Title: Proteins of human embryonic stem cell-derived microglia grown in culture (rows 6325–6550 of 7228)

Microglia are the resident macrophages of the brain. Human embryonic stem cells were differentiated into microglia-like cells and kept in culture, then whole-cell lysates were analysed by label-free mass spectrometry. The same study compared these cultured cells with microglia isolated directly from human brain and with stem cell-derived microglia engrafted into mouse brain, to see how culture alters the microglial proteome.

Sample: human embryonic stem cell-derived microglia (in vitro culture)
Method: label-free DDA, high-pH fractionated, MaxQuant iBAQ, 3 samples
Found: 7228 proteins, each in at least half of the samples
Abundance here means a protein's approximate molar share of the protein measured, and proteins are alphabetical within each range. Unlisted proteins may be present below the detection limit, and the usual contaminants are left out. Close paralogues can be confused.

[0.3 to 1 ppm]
Beta-alanine-activating enzyme (AASDH); Actin-related protein 6 (ACTR6); Adenylate cyclase type 3 (ADCY3); Arf-GAP domain and FG repeat-containing protein 2 (AGFG2); Angiotensinogen (AGT); Alsin (ALS2); Anaphase-promoting complex subunit 11 (ANAPC11); Protein angel homolog 1 (ANGEL1); Protein angel homolog 2 (ANGEL2); Ankyrin repeat domain-containing protein 40 (ANKRD40); Serine/threonine-protein phosphatase 6 regulatory ankyrin repeat subunit C (ANKRD52); DNA dC->dU-editing enzyme APOBEC-3F (APOBEC3F); Arf-GAP with Rho-GAP domain, ANK repeat and PH domain-containing protein 2 (ARAP2); Arginase-2, mitochondrial (ARG2); ADP-ribosylation factor-like protein 10 (ARL10); Armadillo repeat-containing X-linked protein 1 (ARMCX1); Autophagy-related protein 2 homolog B (ATG2B); Probable phospholipid-transporting ATPase IM (ATP8B4); Ataxin-1 (ATXN1); Beta-1,4-galactosyltransferase 4 (B4GALT4); Beta-1,4-glucuronyltransferase 1 (B4GAT1); Bromodomain adjacent to zinc finger domain protein 2A (BAZ2A); Bcl-2-related protein A1 (BCL2A1).
Baculoviral IAP repeat-containing protein 2 (BIRC2); Bone morphogenetic protein receptor type-2 (BMPR2); Serine/threonine-protein kinase B-raf (BRAF); Bromodomain-containing protein 2 (BRD2); Bromodomain-containing protein 8 (BRD8); BTB/POZ domain-containing protein 1 (BTBD1); BUD13 homolog (BUD13); Mitochondrial protein C2orf69 (C2orf69); Chromobox protein homolog 8 (CBX8); Coiled-coil domain-containing protein 186 (CCDC186); Centrosomal protein of 89 kDa (CEP89); E3 ubiquitin-protein ligase CHFR (CHFR); Neural cell adhesion molecule L1-like protein (CHL1); Chondroitin sulfate glucuronyltransferase (CHPF2); Carbohydrate sulfotransferase 13 (CHST13); Metal transporter CNNM3 (CNNM3); Very large A-kinase anchor protein (CRYBG3); Casein kinase I isoform epsilon (CSNK1E); Cleavage stimulation factor subunit 2 tau variant (CSTF2T); Cathepsin L2 (CTSV); Pre-mRNA-splicing factor CWC22 homolog (CWC22); Cytochrome P450 4X1 (CYP4X1); DDB1- and CUL4-associated factor 12 (DCAF12).
ATP-dependent DNA helicase DDX31 (DDX31); DENN domain-containing protein 2B (DENND2B); DEP domain-containing mTOR-interacting protein (DEPTOR); Desmin (DES); DNA fragmentation factor subunit beta (DFFB); Probable ATP-dependent RNA helicase DHX34 (DHX34); Putative ATP-dependent RNA helicase DHX57 (DHX57); DnaJ homolog subfamily B member 4 (DNAJB4); EEIG family member 2 (EEIG2); RNA polymerase II elongation factor ELL (ELL); Cytosolic endo-beta-N-acetylglucosaminidase (ENGASE); 3'-5' exoribonuclease 1 (ERI1); ESF1 homolog (ESF1); Splicing factor ESS-2 homolog (ESS2); Exostosin-like 2 (EXTL2); Protein FAM219B (FAM219B); Protein FAM234A (FAM234A); F-box only protein 30 (FBXO30); FHF complex subunit HOOK-interacting protein 2B (FHIP2B); Forkhead box protein J3 (FOXJ3); Forkhead box protein O3 (FOXO3); Folylpolyglutamate synthase, mitochondrial (FPGS); Polypeptide N-acetylgalactosaminyltransferase 10 (GALNT10).
Growth arrest-specific protein 6 (GAS6); GATA zinc finger domain-containing protein 1 (GATAD1); Glutathione hydrolase 7 (GGT7); Glucose-induced degradation protein 4 homolog (GID4); GRB10-interacting GYF protein 1 (GIGYF1); Guanine nucleotide-binding protein G(I)/G(S)/G(O) subunit gamma-10 (GNG10); GPN-loop GTPase 3 (GPN3); Probable glutathione peroxidase 8 (GPX8); Eukaryotic peptide chain release factor GTP-binding subunit ERF3B (GSPT2); Transcription factor IIIA (GTF3A); HAUS augmin-like complex subunit 6 (HAUS6); Histone deacetylase 5 (HDAC5); E3 ubiquitin-protein ligase HERC2 (HERC2); Probable E3 ubiquitin-protein ligase HERC3 (HERC3); Inhibitor of Bruton tyrosine kinase (IBTK); Interferon alpha/beta receptor 1 (IFNAR1); Interferon-related developmental regulator 1 (IFRD1); Interleukin-10 receptor subunit beta (IL10RB); Inhibin beta A chain (INHBA); Chromatin-remodeling ATPase INO80 (INO80); Ras GTPase-activating-like protein IQGAP3 (IQGAP3); Junction-mediating and -regulatory protein (JMY); KN motif and ankyrin repeat domain-containing protein 3 (KANK3).
Inward rectifier potassium channel 2 (KCNJ2); Bifunctional peptidase and arginyl-hydroxylase JMJD5 (KDM8); Putative monooxygenase p33MONOX (KIAA1191); Kinesin light chain 2 (KLC2); Kelch-like protein 9 (KLHL9/KLHL13); Lysine-rich nucleolar protein 1 (KNOP1); Serine/threonine-protein kinase LATS1 (LATS1); Leukocyte receptor cluster member 1 (LENG1); Latent-transforming growth factor beta-binding protein 2 (LTBP2); Lysosomal-trafficking regulator (LYST); Glycoprotein endo-alpha-1,2-mannosidase (MANEA); Mitogen-activated protein kinase kinase kinase 3 (MAP3K3); Methyl-CpG-binding domain protein 3 (MBD3); Mediator of RNA polymerase II transcription subunit 6 (MED6); Mediator of RNA polymerase II transcription subunit 8 (MED8); Menin (MEN1); 12S rRNA N(4)-cytidine methyltransferase METTL15 (METTL15); E3 ubiquitin-protein ligase MIB1 (MIB1); [F-actin]-monooxygenase MICAL2 (MICAL2); Ubiquitin carboxyl-terminal hydrolase MINDY-3 (MINDY3); Myosin phosphatase Rho-interacting protein (MPRIP); Myocardin-related transcription factor A (MRTFA); Macrophage scavenger receptor types I and II (MSR1).
Myomesin-1 (MYOM1); Beta-soluble NSF attachment protein (NAPB); Nuclear receptor corepressor 1 (NCOR1); Nectin-4 (NECTIN4); NF-kappa-B inhibitor alpha (NFKBIA); NF-X1-type zinc finger protein NFXL1 (NFXL1); Nucleolar MIF4G domain-containing protein 1 (NOM1); Nuclear speckle splicing regulatory protein 1 (NSRP1); Nuclear valosin-containing protein-like (NVL); Partitioning defective 6 homolog beta (PARD6B); Protocadherin gamma-C3 (PCDHGC3); 3',5'-cyclic-AMP phosphodiesterase 4A (PDE4A); Peroxisomal targeting signal 1 receptor (PEX5); Lysine-specific demethylase PHF2 (PHF2); PHD finger protein 20-like protein 1 (PHF20L1); PHD finger protein 3 (PHF3); PH-interacting protein (PHIP); Procollagen-lysine,2-oxoglutarate 5-dioxygenase 2 (PLOD2); Polyisoprenoid diphosphate/phosphate phosphohydrolase PLPP6 (PLPP6); Pogo transposable element with KRAB domain (POGK); DNA polymerase alpha catalytic subunit (POLA1); DNA polymerase subunit gamma-2 (POLG2); DNA-directed RNA polymerase III subunit RPC5 (POLR3E).
DNA-directed RNA polymerase III subunit RPC6 (POLR3F); Inositol hexakisphosphate and diphosphoinositol-pentakisphosphate kinase 1 (PPIP5K1); Protein phosphatase 1M (PPM1M); Protein phosphatase 1 regulatory subunit 37 (PPP1R37); Serine/threonine-protein phosphatase 2A regulatory subunit B'' subunit gamma (PPP2R3C); 5'-AMP-activated protein kinase subunit gamma-2 (PRKAG2); Serine/threonine-protein kinase D2 (PRKD2); Pentatricopeptide repeat-containing protein 1, mitochondrial (PTCD1); Rab11 family-interacting protein 4 (RAB11FIP4); Rab11 family-interacting protein 5 (RAB11FIP5); Rap guanine nucleotide exchange factor 6 (RAPGEF6); Probable RNA-binding protein 19 (RBM19); RCC1 domain-containing protein 1 (RCCD1); DNA-binding protein REPIN1 (REPIN1); RNA exonuclease 4 (REXO4); Replication factor C subunit 1 (RFC1); Rho-related GTP-binding protein RhoC (RHOC); Ras and Rab interactor 1 (RIN1); E3 ubiquitin-protein transferase RMND5A (RMND5A); Eosinophil cationic protein (RNASE3); E3 ubiquitin-protein ligase RNF220 (RNF220); E3 ubiquitin-protein ligase RNFT1 (RNFT1); Remodeling and spacing factor 1 (RSF1).
Sterile alpha motif domain-containing protein 9 (SAMD9); Plasminogen activator inhibitor 1 (SERPINE1); Sestrin-1 (SESN1); SH2B adapter protein 2 (SH2B2); SH3 and PX domain-containing protein 2A (SH3PXD2A); Solute carrier family 2, facilitated glucose transporter member 1 (SLC2A1); Solute carrier family 2, facilitated glucose transporter member 8 (SLC2A8); Sodium-dependent multivitamin transporter (SLC5A6); Sodium- and chloride-dependent betaine transporter (SLC6A12); SWI/SNF-related matrix-associated actin-dependent regulator of chromatin subfamily A containing DEAD/H box 1 (SMARCAD1); Nonsense-mediated mRNA decay factor SMG5 (SMG5); Telomerase-binding protein EST1A (SMG6); Nonsense-mediated mRNA decay factor SMG7 (SMG7); E3 ubiquitin-protein ligase SMURF2 (SMURF2); Histone-lysine N-methyltransferase SMYD3 (SMYD3); Son of sevenless homolog 2 (SOS2); Protein SPT2 homolog (SPTY2D1); SLIT-ROBO Rho GTPase-activating protein 1 (SRGAP1); Sushi repeat-containing protein SRPX (SRPX); Lactosylceramide alpha-2,3-sialyltransferase (ST3GAL5); Suppressor of tumorigenicity 7 protein (ST7); AMSH-like protease (STAMBPL1); Serine/threonine-protein kinase 17B (STK17B).
Synaptophysin (SYP); Transcriptional adapter 3 (TADA3); TAF6-like RNA polymerase II p300/CBP-associated factor-associated factor 65 kDa subunit 6L (TAF6L); Tafazzin (TAFAZZIN); Threonine--tRNA ligase 2, cytoplasmic (TARS3); Transcription factor 20 (TCF20); Tyrosyl-DNA phosphodiesterase 1 (TDP1); Tyrosine-protein kinase Tec (TEC); TRAF-interacting protein with FHA domain-containing protein A (TIFA); Serine/threonine-protein kinase tousled-like 2 (TLK2); Transmembrane and coiled-coil domain-containing protein 4 (TMCO4); Transmembrane protein 62 (TMEM62); Transmembrane protein 94 (TMEM94); Trinucleotide repeat-containing gene 6B protein (TNRC6B); Apoptosis-stimulating of p53 protein 2 (TP53BP2); Translocating chain-associated membrane protein 2 (TRAM2); Tetratricopeptide repeat protein 13 (TTC13); Tetratricopeptide repeat protein 39B (TTC39B); Alpha-tocopherol transfer protein-like (TTPAL); Gamma-tubulin complex component 5 (TUBGCP5); Peroxisomal leader peptide-processing protease (TYSND1); tRNA wybutosine-synthesizing protein 3 homolog (TYW3); E3 ubiquitin-protein ligase UBR3 (UBR3).
UDP-glucose:glycoprotein glucosyltransferase 2 (UGGT2); E3 ubiquitin-protein ligase UHRF1 (UHRF1); Protein unc-13 homolog B (UNC13B); Nucleolar pre-ribosomal-associated protein 1 (URB1); Ubiquitin carboxyl-terminal hydrolase 40 (USP40); Intermembrane lipid transfer protein VPS13A (VPS13A); Serine/threonine-protein kinase VRK3 (VRK3); WD repeat domain-containing protein 83 (WDR83); WD and tetratricopeptide repeats protein 1 (WDTC1); ATPase WRNIP1 (WRNIP1); Xin actin-binding repeat-containing protein 1 (XIRP1); Carbohydrate deacetylase (YDJC); Splicing factor YJU2 (YJU2); Zinc finger C2HC domain-containing protein 1A (ZC2HC1A); Probable ribonuclease ZC3H12C (ZC3H12C); Zinc finger protein 148 (ZNF148); Zinc finger protein 687 (ZNF687); Zinc finger protein 800 (ZNF800); Zinc finger SWIM domain-containing protein 8 (ZSWIM8).